# Mllt1 – MLLT1, super elongation complex subunit, Rattus norvegicus

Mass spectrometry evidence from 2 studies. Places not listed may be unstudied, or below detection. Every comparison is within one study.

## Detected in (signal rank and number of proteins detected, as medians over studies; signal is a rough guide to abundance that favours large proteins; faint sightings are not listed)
- R28 cells  no. 2900 of 4200 (1 study)
- INS-1E cells  no. 4400 of 10000 (1 study)

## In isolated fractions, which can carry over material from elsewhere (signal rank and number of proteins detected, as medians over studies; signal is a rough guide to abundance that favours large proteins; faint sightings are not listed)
- INS-1E cells, nucleus  no. 2400 of 9300 (1 study)
- INS-1E cells, membranes  no. 2400 of 9300 (1 study)

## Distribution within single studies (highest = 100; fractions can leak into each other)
- fractions of INS-1E cells: nucleus 100, membranes 81, whole 34, cytoplasm 6

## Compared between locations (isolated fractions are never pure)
- cytoplasm vs total lysate [Rattus norvegicus INS-1E cells]: 7.9-fold lower (n=3)
- membrane fraction vs total lysate [Rattus norvegicus INS-1E cells]: 2-fold higher (n=3)
- nucleus vs total lysate [Rattus norvegicus INS-1E cells]: 2.7-fold higher (n=3)